Protein kinase domain-containing protein (CELE_ZK354.2), Caenorhabditis elegans [H2KZZ9]

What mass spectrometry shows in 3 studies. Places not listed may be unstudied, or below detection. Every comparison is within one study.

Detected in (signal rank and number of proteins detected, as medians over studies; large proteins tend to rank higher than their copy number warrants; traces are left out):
young adult: no. 2500 of 5400 (1 study)

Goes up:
tif-1A RNAi vs control RNAi at adult day 12 — whole adult Caenorhabditis elegans worms fed E. coli HT115 — quantified only in tif-1A day 12 (n=5)

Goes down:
day 6 vs day 0, wild type — insoluble protein aggregates from Caenorhabditis elegans — 2.6× (n=3)
adult day 12 vs adult day 2, both control RNAi — whole adult Caenorhabditis elegans worms fed E. coli HT115 — quantified only in control day 2 (n=5)